# Mus musculus Mmp13 (Collagenase 3)

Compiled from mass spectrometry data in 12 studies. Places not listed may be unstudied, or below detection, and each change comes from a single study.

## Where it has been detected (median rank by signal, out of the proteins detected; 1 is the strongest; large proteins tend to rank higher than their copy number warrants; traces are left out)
- cochlea: no. 580 of 1500 (1 study)
- lung fibroblasts: no. 1400 of 7100 (1 study)
- tendon: no. 1100 of 2300 (1 study)
- embryonic fibroblasts: no. 5900 of 8800 (1 study)

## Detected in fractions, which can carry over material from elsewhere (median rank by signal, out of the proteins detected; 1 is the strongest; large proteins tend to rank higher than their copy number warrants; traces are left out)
- MC3T3-E1 osteoblasts, extracellular vesicles: no. 120 of 650 (1 study)
- pancreatic cancer cells, culture medium: no. 440 of 2800 (1 study)

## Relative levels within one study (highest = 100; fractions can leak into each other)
- fractions of 4T1 cells: small extracellular vesicles 100, 2800 g pellet 54, large extracellular vesicles 39, motile vesicles 35

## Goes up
- Compound 27 Elovl1 inhibitor (5 days) vs vehicle [cytoplasmic fraction of bone marrow cells from INR leukemic mice co-cultured with bone marrow endothelial cells]: 7.9-fold (n=3)
- neonatal vs normal-hearing adult [cochleae of male BALB/c mice vs cochleae of adult male BALB/c mice]: quantified only in Neonate (n=3)
- 6-AN/Cys@ZIF-8 (24 h) vs untreated [mouse Hepa1-6 hepatoma cells]: 2.3-fold (n=4)
- 450 mOsm/l medium vs 350 mOsm/l control, both at 37 °C [quiescent primary lung fibroblasts from mice, grown to confluence in culture]: 2-fold (n=2)
- poly(I:C) (10 µg/ml, 24 h) vs untrained [macrophages differentiated in culture from mouse Hoxb8 progenitors with M-CSF]: quantified only in poly(I:C) (n=4)
- day 21 vs day 7 of osteogenic differentiation [matrix vesicles isolated from extracellular matrix of MC3T3-E1 mouse osteoblast cultures]: 1.3-fold (n=3)

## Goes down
- BB94 vs DMSO [conditioned medium of cultured pancreatic cancer cells derived from KPCP mouse tumors]: 3.3-fold (n=3)

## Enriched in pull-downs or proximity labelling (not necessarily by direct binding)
- LysoTag lysosome IP vs mock IP [anti-HA pull-downs from homozygous VPS35 D620N knock-in mouse embryonic fibroblasts]: quantified only in DMSO lysosome IP (n=6)

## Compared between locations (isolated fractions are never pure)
- MoVes vs small EVs [extracellular vesicles from mouse 4T1 breast cancer cells]: 2.3-fold lower (n=3)